CD2, T-cell surface antigen CD2, Sus scrofa

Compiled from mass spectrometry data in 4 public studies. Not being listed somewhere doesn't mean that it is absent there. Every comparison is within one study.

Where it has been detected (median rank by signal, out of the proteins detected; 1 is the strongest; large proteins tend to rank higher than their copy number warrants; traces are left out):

peripheral blood mononuclear cells: no. 1200 of 2800 (1 study)
pancreatic ductal organoids: no. 2900 of 8300 (1 study)
proximal colon: no. 2000 of 3500 (1 study)
lung: no. 3700 of 6100 (1 study)

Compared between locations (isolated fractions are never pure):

gastrointestinal mucus of adult pig; jejunum vs proximal colon: 1.4-fold higher (n=3)